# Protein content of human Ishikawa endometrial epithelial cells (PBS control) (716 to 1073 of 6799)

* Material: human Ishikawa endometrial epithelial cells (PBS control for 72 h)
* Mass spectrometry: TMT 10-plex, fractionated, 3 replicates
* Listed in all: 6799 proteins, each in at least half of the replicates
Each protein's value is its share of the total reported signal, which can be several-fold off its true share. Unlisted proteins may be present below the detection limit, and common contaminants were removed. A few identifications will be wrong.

rank	symbol	protein	abundance (ppm)
716	ALDH6A1	Methylmalonate-semialdehyde/malonate-semialdehyde dehydrogenase [acylating], mitochondrial	330
717	USP5	Ubiquitin carboxyl-terminal hydrolase 5	330
718	LRRFIP1	Leucine-rich repeat flightless-interacting protein 1	330
719	SNX5	Sorting nexin-5	330
720	RPL31	Large ribosomal subunit protein eL31	330
721	PTPN11	Tyrosine-protein phosphatase non-receptor type 11	330
722	RAB10	Ras-related protein Rab-10	330
723	RAB2A	Ras-related protein Rab-2A	330
724	PURB	Transcriptional regulator protein Pur-beta	330
725	PTGR1	Prostaglandin reductase 1	330
726	JUP	Junction plakoglobin	330
727	CLIP1	CAP-Gly domain-containing linker protein 1	330
728	CUL4B	Cullin-4B	330
729	AGL	Glycogen debranching enzyme	330
730	RBM26	RNA-binding protein 26	330
731	RPS5	Small ribosomal subunit protein uS7	330
732	CMBL	Carboxymethylenebutenolidase homolog	320
733	DIDO1	Death-inducer obliterator 1	320
734	DDX19A	ATP-dependent RNA helicase DDX19A	320
735	CAPZA1	F-actin-capping protein subunit alpha-1	320
736	ATP6V1B2	V-type proton ATPase subunit B, brain isoform	320
737	PSME2	Proteasome activator complex subunit 2	320
738	TUBA4A	Tubulin alpha-4A chain	320
739	MTA2	Metastasis-associated protein MTA2	320
740	AK1	Adenylate kinase isoenzyme 1	320
741	RPL32	Large ribosomal subunit protein eL32	320
742	U2AF1	Splicing factor U2AF 35 kDa subunit	320
743	SYNE2	Nesprin-2	320
744	ACAT1	Acetyl-CoA acetyltransferase, mitochondrial	320
745	SCP2	Sterol carrier protein 2	320
746	NME1	Nucleoside diphosphate kinase A	320
747	PSMD7	26S proteasome non-ATPase regulatory subunit 7	320
748	ITGB1	Integrin beta-1	320
749	COTL1	Coactosin-like protein	320
750	PRPF19	Pre-mRNA-processing factor 19	320
751	SUGT1	Protein SGT1 homolog	320
752	SHMT1	Serine hydroxymethyltransferase, cytosolic	320
753	ACOT7	Cytosolic acyl coenzyme A thioester hydrolase	320
754	SEPTIN2	Septin-2	310
755	GNAI2	Guanine nucleotide-binding protein G(i) subunit alpha-2	310
756	DLAT	Dihydrolipoyllysine-residue acetyltransferase component of pyruvate dehydrogenase complex, mitochondrial	310
757	SWAP70	Switch-associated protein 70	310
758	FLII	Protein flightless-1 homolog	310
759	ALDH7A1	Alpha-aminoadipic semialdehyde dehydrogenase	310
760	AP1G1	AP-1 complex subunit gamma-1	310
761	UHRF1	E3 ubiquitin-protein ligase UHRF1	310
762	PPP2CB	Serine/threonine-protein phosphatase 2A catalytic subunit beta isoform	310
763	CPT2	Carnitine O-palmitoyltransferase 2, mitochondrial	310
764	MIA3	Transport and Golgi organization protein 1 homolog	310
765	SACM1L	Phosphatidylinositol-3-phosphatase SAC1	310
766	PKP3	Plakophilin-3	310
767	CNDP2	Cytosolic non-specific dipeptidase	310
768	MAPK1	Mitogen-activated protein kinase 1	310
769	CLINT1	Clathrin interactor 1	310
770	RABEP1	Rab GTPase-binding effector protein 1	310
771	HCFC1	Host cell factor 1	310
772	CHMP1A	Charged multivesicular body protein 1a	310
773	NUCKS1	Nuclear ubiquitous casein and cyclin-dependent kinase substrate 1	310
774	MAP2K1	Dual specificity mitogen-activated protein kinase kinase 1	310
775	RNF40	E3 ubiquitin-protein ligase BRE1B	310
776	SEC62	Translocation protein SEC62	310
777	ACSL1	Long-chain-fatty-acid--CoA ligase 1	300
778	NUP153	Nuclear pore complex protein Nup153	300
779	PQBP1	Polyglutamine-binding protein 1	300
780	TLN2	Talin-2	300
781	PGM2	Phosphopentomutase	300
782	PALLD	Palladin	300
783	MAPRE1	Microtubule-associated protein RP/EB family member 1	300
784	ELAVL1	ELAV-like protein 1	300
785	ALDH2	Aldehyde dehydrogenase, mitochondrial	300
786	TIMM44	Mitochondrial import inner membrane translocase subunit TIM44	300
787	LSM14A	Protein LSM14 homolog A	300
788	KIF1A	Kinesin-like protein KIF1A	300
789	RPS14	Small ribosomal subunit protein uS11	300
790	ATP5F1C	ATP synthase F(1) complex subunit gamma, mitochondrial	300
791	ALCAM	CD166 antigen	300
792	PSMD13	26S proteasome non-ATPase regulatory subunit 13	290
793	MTREX	Exosome RNA helicase MTR4	290
794	CTPS1	CTP synthase 1	290
795	PSMC4	26S proteasome regulatory subunit 6B	290
796	STAU1	Double-stranded RNA-binding protein Staufen homolog 1	290
797	AP1B1	AP-1 complex subunit beta-1	290
798	ALDH3A2	Aldehyde dehydrogenase family 3 member A2	290
799	PSMD8	26S proteasome non-ATPase regulatory subunit 8	290
800	PRRC2A	Protein PRRC2A	290
801	MTHFD1L	Monofunctional C1-tetrahydrofolate synthase, mitochondrial	290
802	CORO1C	Coronin-1C	290
803	GLUD1	Glutamate dehydrogenase 1, mitochondrial	290
804	CPSF7	Cleavage and polyadenylation specificity factor subunit 7	290
805	HMGN1	Non-histone chromosomal protein HMG-14	290
806	H1-0	Histone H1.0	290
807	UQCRC2	Cytochrome b-c1 complex subunit 2, mitochondrial	290
808	AKR1B1	Aldo-keto reductase family 1 member B1	290
809	RAB5C	Ras-related protein Rab-5C	290
810	ACAD9	Complex I assembly factor ACAD9, mitochondrial	290
811	MYBBP1A	Myb-binding protein 1A	290
812	PREP	Prolyl endopeptidase	290
813	SBDS	Ribosome maturation protein SBDS	290
814	FKBP10	Peptidyl-prolyl cis-trans isomerase FKBP10	290
815	DNAJC3	DnaJ homolog subfamily C member 3	290
816	TBCA	Tubulin-specific chaperone A	290
817	MVD	Diphosphomevalonate decarboxylase	290
818	ERP44	Endoplasmic reticulum resident protein 44	290
819	SPTLC1	Serine palmitoyltransferase 1	290
820	HK1	Hexokinase-1	290
821	ACADVL	Very long-chain specific acyl-CoA dehydrogenase, mitochondrial	280
822	DKC1	H/ACA ribonucleoprotein complex subunit DKC1	280
823	DTYMK	Thymidylate kinase	280
824	CBX3	Chromobox protein homolog 3	280
825	RAC1	Ras-related C3 botulinum toxin substrate 1	280
826	RPS29	Small ribosomal subunit protein uS14	280
827	PRDX3	Thioredoxin-dependent peroxide reductase, mitochondrial	280
828	PRPF40A	Pre-mRNA-processing factor 40 homolog A	280
829	SRP14	Signal recognition particle 14 kDa protein	280
830	RPAP3	RNA polymerase II-associated protein 3	280
831	SEC22B	Vesicle-trafficking protein SEC22b	280
832	VPS35	Vacuolar protein sorting-associated protein 35	280
833	NAMPT	Nicotinamide phosphoribosyltransferase	280
834	PRMT1	Protein arginine N-methyltransferase 1	280
835	AFDN	Afadin	280
836	DNAJC9	DnaJ homolog subfamily C member 9	280
837	WNK1	Serine/threonine-protein kinase WNK1	280
838	TRIR	Telomerase RNA component interacting RNase	280
839	DSTN	Destrin	280
840	RPS23	Small ribosomal subunit protein uS12	280
841	EIF3E	Eukaryotic translation initiation factor 3 subunit E	280
842	RPL38	Large ribosomal subunit protein eL38	280
843	ERC1	ELKS/Rab6-interacting/CAST family member 1	280
844	MYO1C	Unconventional myosin-Ic	280
845	H2BC11	Histone H2B type 1-J	280
846	DPP3	Dipeptidyl peptidase 3	280
847	SEC24C	Protein transport protein Sec24C	280
848	SCAMP3	Secretory carrier-associated membrane protein 3	280
849	RPRD1B	Regulation of nuclear pre-mRNA domain-containing protein 1B	280
850	DLD	Dihydrolipoyl dehydrogenase, mitochondrial	280
851	DBNL	Drebrin-like protein	270
852	PPA2	Inorganic pyrophosphatase 2, mitochondrial	270
853	PFAS	Phosphoribosylformylglycinamidine synthase	270
854	CORO1B	Coronin-1B	270
855	SLC25A13	Electrogenic aspartate/glutamate antiporter SLC25A13, mitochondrial	270
856	NAT10	RNA cytidine acetyltransferase	270
857	SUPT5H	Transcription elongation factor SPT5	270
858	SRPRB	Signal recognition particle receptor subunit beta	270
859	EIF3D	Eukaryotic translation initiation factor 3 subunit D	270
860	CAPN1	Calpain-1 catalytic subunit	270
861	METAP2	Methionine aminopeptidase 2	270
862	KLC1	Kinesin light chain 1	270
863	DNAJC7	DnaJ homolog subfamily C member 7	270
864	PFKL	ATP-dependent 6-phosphofructokinase, liver type	270
865	AIMP2	Aminoacyl tRNA synthase complex-interacting multifunctional protein 2	270
866	EIF3I	Eukaryotic translation initiation factor 3 subunit I	270
867	TSNAX	Translin-associated protein X	270
868	FXR1	RNA-binding protein FXR1	270
869	RPS21	Small ribosomal subunit protein eS21	270
870	STT3A	Dolichyl-diphosphooligosaccharide--protein glycosyltransferase subunit STT3A	270
871	EML4	Echinoderm microtubule-associated protein-like 4	270
872	RAB13	Ras-related protein Rab-13	270
873	PRRC1	Protein PRRC1	270
874	GLUL	Glutamine synthetase	270
875	GGCT	Gamma-glutamylcyclotransferase	270
876	EPCAM	Epithelial cell adhesion molecule	270
877	UFL1	E3 UFM1-protein ligase 1	270
878	RNPEP	Aminopeptidase B	270
879	TXNRD1	Thioredoxin reductase 1, cytoplasmic	270
880	ASPH	Aspartyl/asparaginyl beta-hydroxylase	270
881	SART1	U4/U6.U5 tri-snRNP-associated protein 1	270
882	RNF20	E3 ubiquitin-protein ligase BRE1A	270
883	S100A13	Protein S100-A13	260
884	PSMD12	26S proteasome non-ATPase regulatory subunit 12	260
885	NANS	N-acetylneuraminate-9-phosphate synthase	260
886	NSDHL	Sterol-4-alpha-carboxylate 3-dehydrogenase, decarboxylating	260
887	SAMHD1	Deoxynucleoside triphosphate triphosphohydrolase SAMHD1	260
888	DDX6	Probable ATP-dependent RNA helicase DDX6	260
889	HDAC2	Histone deacetylase 2	260
890	PSMB3	Proteasome subunit beta type-3	260
891	PSPH	Phosphoserine phosphatase	260
892	PFKM	ATP-dependent 6-phosphofructokinase, muscle type	260
893	GSTM3	Glutathione S-transferase Mu 3	260
894	DHCR24	Delta(24)-sterol reductase	260
895	PCM1	Pericentriolar material 1 protein	260
896	UQCRC1	Cytochrome b-c1 complex subunit 1, mitochondrial	260
897	RAB7A	Ras-related protein Rab-7a	260
898	PRPF3	U4/U6 small nuclear ribonucleoprotein Prp3	260
899	PPP1R10	Serine/threonine-protein phosphatase 1 regulatory subunit 10	260
900	ANXA4	Annexin A4	260
901	MMUT	Methylmalonyl-CoA mutase, mitochondrial	260
902	PGAM5	Serine/threonine-protein phosphatase PGAM5, mitochondrial	260
903	GOLGA4	Golgin subfamily A member 4	260
904	NIBAN2	Protein Niban 2	260
905	ITPR3	Inositol 1,4,5-trisphosphate-gated calcium channel ITPR3	260
906	EPS8L2	Epidermal growth factor receptor kinase substrate 8-like protein 2	260
907	ANXA11	Annexin A11	260
908	PLAA	Phospholipase A-2-activating protein	260
909	SEPTIN11	Septin-11	260
910	ARF3	ADP-ribosylation factor 3	260
911	ANP32E	Acidic leucine-rich nuclear phosphoprotein 32 family member E	260
912	GNB1	Guanine nucleotide-binding protein G(I)/G(S)/G(T) subunit beta-1	260
913	ARHGDIA	Rho GDP-dissociation inhibitor 1	260
914	ABCF2	ATP-binding cassette sub-family F member 2	250
915	EIF2B1	Translation initiation factor eIF2B subunit alpha	250
916	DSG2	Desmoglein-2	250
917	AHSA1	Activator of 90 kDa heat shock protein ATPase homolog 1	250
918	RPS27	Small ribosomal subunit protein eS27	250
919	SAE1	SUMO-activating enzyme subunit 1	250
920	MRPL15	Large ribosomal subunit protein uL15m	250
921	EIF3H	Eukaryotic translation initiation factor 3 subunit H	250
922	HEXB	Beta-hexosaminidase subunit beta	250
923	SOD2	Superoxide dismutase [Mn], mitochondrial	250
924	STT3B	Dolichyl-diphosphooligosaccharide--protein glycosyltransferase subunit STT3B	250
925	MAGOH	Protein mago nashi homolog	250
926	NOP56	Nucleolar protein 56	250
927	LSM6	U6 snRNA-associated Sm-like protein LSm6	250
928	NUFIP2	FMR1-interacting protein NUFIP2	250
929	AP3B1	AP-3 complex subunit beta-1	250
930	RPL36AL	Ribosomal protein eL42-like	250
931	CPSF6	Cleavage and polyadenylation specificity factor subunit 6	250
932	EPPK1	Epiplakin	250
933	RPS6KA3	Ribosomal protein S6 kinase alpha-3	250
934	ACOX1	Peroxisomal acyl-coenzyme A oxidase 1	250
935	SEC61A1	Protein transport protein Sec61 subunit alpha isoform 1	250
936	ZRANB2	Zinc finger Ran-binding domain-containing protein 2	250
937	ATP1B3	Sodium/potassium-transporting ATPase subunit beta-3	250
938	RTN3	Reticulon-3	250
939	PBRM1	Protein polybromo-1	250
940	PSMC5	26S proteasome regulatory subunit 8	240
941	MOGS	Mannosyl-oligosaccharide glucosidase	240
942	CRABP1	Cellular retinoic acid-binding protein 1	240
943	IPO9	Importin-9	240
944	ECPAS	Proteasome adapter and scaffold protein ECM29	240
945	ATXN10	Ataxin-10	240
946	GLG1	Golgi apparatus protein 1	240
947	TES	Testin	240
948	HOOK1	Protein Hook homolog 1	240
949	TMX1	Thioredoxin-related transmembrane protein 1	240
950	RBM39	RNA-binding protein 39	240
951	RAB1B	Ras-related protein Rab-1B	240
952	STK24	Serine/threonine-protein kinase 24	240
953	DYNLL1	Dynein light chain 1, cytoplasmic	240
954	GPS1	COP9 signalosome complex subunit 1	240
955	BSG	Basigin	240
956	SMAP	Small acidic protein	240
957	VAPB	Vesicle-associated membrane protein-associated protein B/C	240
958	GTF3C1	General transcription factor 3C polypeptide 1	240
959	EPHX1	Epoxide hydrolase 1	240
960	ALYREF	THO complex subunit 4	240
961	UBE2V2	Ubiquitin-conjugating enzyme E2 variant 2	240
962	PSMD6	26S proteasome non-ATPase regulatory subunit 6	240
963	USP9X	Ubiquitin carboxyl-terminal hydrolase 9X	240
964	PSMB1	Proteasome subunit beta type-1	240
965	CIAPIN1	Anamorsin	240
966	SRPRA	Signal recognition particle receptor subunit alpha	240
967	P4HA2	Prolyl 4-hydroxylase subunit alpha-2	240
968	RPS12	Small ribosomal subunit protein eS12	240
969	SCRIB	Protein scribble homolog	240
970	STXBP3	Syntaxin-binding protein 3	240
971	IK	Protein Red	240
972	PSMD5	26S proteasome non-ATPase regulatory subunit 5	240
973	ABCF3	ATP-binding cassette sub-family F member 3	240
974	DHX29	ATP-dependent RNA helicase DHX29	240
975	NUP205	Nuclear pore complex protein Nup205	240
976	PSME1	Proteasome activator complex subunit 1	240
977	CGN	Cingulin	230
978	ANLN	Anillin	230
979	LRPAP1	Alpha-2-macroglobulin receptor-associated protein	230
980	PDHB	Pyruvate dehydrogenase E1 component subunit beta, mitochondrial	230
981	AIMP1	Aminoacyl tRNA synthase complex-interacting multifunctional protein 1	230
982	PDS5B	Sister chromatid cohesion protein PDS5 homolog B	230
983	HTATSF1	17S U2 SnRNP complex component HTATSF1	230
984	NUP98	Nuclear pore complex protein Nup98-Nup96	230
985	COPS4	COP9 signalosome complex subunit 4	230
986	TCERG1	Transcription elongation regulator 1	230
987	ATP5F1E	ATP synthase F(1) complex subunit epsilon, mitochondrial	230
988	RIF1	Telomere-associated protein RIF1	230
989	TAGLN2	Transgelin-2	230
990	VBP1	Prefoldin subunit 3	230
991	TWF1	Twinfilin-1	230
992	RPS15	Small ribosomal subunit protein uS19	230
993	TSN	Translin	230
994	WBP11	WW domain-binding protein 11	230
995	TBCD	Tubulin-specific chaperone D	230
996	CDC42BPB	Serine/threonine-protein kinase MRCK beta	230
997	POLR2A	DNA-directed RNA polymerase II subunit RPB1	230
998	CYFIP1	Cytoplasmic FMR1-interacting protein 1	230
999	PTGFRN	Prostaglandin F2 receptor negative regulator	230
1000	FUBP1	Far upstream element-binding protein 1	230
1001	ABCD3	ATP-binding cassette sub-family D member 3	230
1002	GTPBP4	GTP-binding protein 4	230
1003	CRYZ	Quinone oxidoreductase	230
1004	ALDH3A1	Aldehyde dehydrogenase, dimeric NADP-preferring	230
1005	ATP6V1E1	V-type proton ATPase subunit E 1	230
1006	EDC4	Enhancer of mRNA-decapping protein 4	230
1007	PLIN3	Perilipin-3	230
1008	DLST	Dihydrolipoyllysine-residue succinyltransferase component of 2-oxoglutarate dehydrogenase complex, mitochondrial	230
1009	ESD	S-formylglutathione hydrolase	230
1010	NCAPD2	Condensin complex subunit 1	230
1011	S100A11	Protein S100-A11	230
1012	NMT1	Glycylpeptide N-tetradecanoyltransferase 1	230
1013	CHAMP1	Chromosome alignment-maintaining phosphoprotein 1	230
1014	PSMA2	Proteasome subunit alpha type-2	220
1015	MTDH	Protein LYRIC	220
1016	CNN2	Calponin-2	220
1017	PRPF31	U4/U6 small nuclear ribonucleoprotein Prp31	220
1018	PSMD4	26S proteasome non-ATPase regulatory subunit 4	220
1019	NPLOC4	Nuclear protein localization protein 4 homolog	220
1020	BLMH	Bleomycin hydrolase	220
1021	RBM10	RNA-binding protein 10	220
1022	NUDCD3	NudC domain-containing protein 3	220
1023	ATP2B4	Plasma membrane calcium-transporting ATPase 4	220
1024	RPL22L1	Ribosomal protein eL22-like	220
1025	BTF3L4	Transcription factor BTF3 homolog 4	220
1026	ARHGAP1	Rho GTPase-activating protein 1	220
1027	BUB3	Mitotic checkpoint protein BUB3	220
1028	LAMC1	Laminin subunit gamma-1	220
1029	WDHD1	WD repeat and HMG-box DNA-binding protein 1	220
1030	GRIPAP1	GRIP1-associated protein 1	220
1031	MOV10	Helicase MOV-10	220
1032	ATP5PB	ATP synthase peripheral stalk subunit b, mitochondrial	220
1033	ADNP	Activity-dependent neuroprotector homeobox protein	220
1034	SNX1	Sorting nexin-1	220
1035	PGRMC1	Membrane-associated progesterone receptor component 1	220
1036	NUP133	Nuclear pore complex protein Nup133	220
1037	KIAA1217	Sickle tail protein homolog	220
1038	POLR2B	DNA-directed RNA polymerase II subunit RPB2	220
1039	PABPC4	Polyadenylate-binding protein 4	220
1040	SORL1	Sortilin-related receptor	220
1041	THOC2	THO complex subunit 2	220
1042	SRSF11	Serine/arginine-rich splicing factor 11	220
1043	OSBP	Oxysterol-binding protein 1	220
1044	STOML2	Stomatin-like protein 2, mitochondrial	220
1045	H3-7	Histone H3-7	220
1046	UBE2K	Ubiquitin-conjugating enzyme E2 K	220
1047	ZC3H15	Zinc finger CCCH domain-containing protein 15	220
1048	SGPL1	Sphingosine-1-phosphate lyase 1	220
1049	SUPT6H	Transcription elongation factor SPT6	210
1050	NAE1	NEDD8-activating enzyme E1 regulatory subunit	210
1051	MACF1	Microtubule-actin cross-linking factor 1, isoforms 1/2/3/4/5	210
1052	FKBP5	Peptidyl-prolyl cis-trans isomerase FKBP5	210
1053	ANP32B	Acidic leucine-rich nuclear phosphoprotein 32 family member B	210
1054	NSFL1C	NSFL1 cofactor p47	210
1055	RBM12	RNA-binding protein 12	210
1056	ROCK1	Rho-associated protein kinase 1	210
1057	SEPTIN8	Septin-8	210
1058	IDH3A	Isocitrate dehydrogenase [NAD] subunit alpha, mitochondrial	210
1059	XPNPEP1	Xaa-Pro aminopeptidase 1	210
1060	ATP6V1D	V-type proton ATPase subunit D	210
1061	NUDT9	ADP-ribose pyrophosphatase, mitochondrial	210
1062	HPRT1	Hypoxanthine-guanine phosphoribosyltransferase	210
1063	CDK11B	Cyclin-dependent kinase 11B	210
1064	PSMD14	26S proteasome non-ATPase regulatory subunit 14	210
1065	ADK	Adenosine kinase	210
1066	FARSA	Phenylalanine--tRNA ligase alpha subunit	210
1067	UGDH	UDP-glucose 6-dehydrogenase	210
1068	NCBP1	Nuclear cap-binding protein subunit 1	210
1069	SMU1	WD40 repeat-containing protein SMU1	210
1070	RCN2	Reticulocalbin-2	210
1071	MAP1S	Microtubule-associated protein 1S	210
1072	SLTM	SAFB-like transcription modulator	210
1073	CSK	Tyrosine-protein kinase CSK	210